RIB3 – 3,4-dihydroxy-2-butanone 4-phosphate synthase in Saccharomyces cerevisiae

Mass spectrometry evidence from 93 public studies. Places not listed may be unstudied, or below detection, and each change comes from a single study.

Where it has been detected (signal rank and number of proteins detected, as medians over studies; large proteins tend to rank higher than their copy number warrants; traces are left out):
cultured cells | #580 of 2900 (88 studies, middle half 450 to 800)
colonies | #580 of 2500 (1 study)
meiotic cells | #1000 of 2600 (1 study)

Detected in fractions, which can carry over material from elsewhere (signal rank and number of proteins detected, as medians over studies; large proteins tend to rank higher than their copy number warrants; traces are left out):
cultured cells, cytosol | #340 of 2600 (1 study)
cultured cells, soluble fraction | #420 of 2700 (1 study)

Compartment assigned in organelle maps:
cytosol | yeast cells

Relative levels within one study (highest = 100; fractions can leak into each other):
fractions of cultured cells: whole 100, ER membranes, Rtn1 immunoisolation 13, crude membranes 10, carbonate-washed membranes 6
fractions of cultured cells: 50 kDa filter retentate 100, 30 kDa filter retentate 64, 100 kDa filter retentate 32
fractions of cultured cells: cytosol 100, 3,000 g pellet 26, 1,000 g pellet 22, 6,000 g pellet 22, down to 78,000 g pellet 2

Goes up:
Saccharomyces cerevisiae P1 strain colonies grown 4 days on GMA medium; whi2 deletion vs wild type: 1.7-fold (n=3)
Saccharomyces cerevisiae P1 strain colonies grown 4 days on GMA medium; psr1 psr2 double deletion vs wild type: 1.9-fold (n=3)
Saccharomyces cerevisiae cells; 42 °C for 60 min vs 25 °C, Hsf1-depleted Msn2/4-deleted cells: 4.9-fold (n=3)
clarified lysate of Saccharomyces cerevisiae BY4742 cells from log-phase culture; desiccated and rehydrated soluble fraction vs total lysate: 3.2-fold (n=3)
mitochondria isolated from Saccharomyces cerevisiae YPH499 cells; 37 °C vs 23 °C in wild type: 1.7-fold (n=4)

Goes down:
Saccharomyces cerevisiae cells; ethanol vs glucose as carbon source, wild type: 1.8-fold (n=4)

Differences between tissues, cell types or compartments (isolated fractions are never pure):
Saccharomyces cerevisiae cells expressing Elo3 bait grown in SCD complete medium; Elo3-isolated ER membranes vs whole cell lysate: 16-fold lower (n=3)
Saccharomyces cerevisiae cells expressing Rtn1 bait grown in SCD complete medium; Rtn1-isolated ER membranes vs whole cell lysate: 12-fold lower (n=3)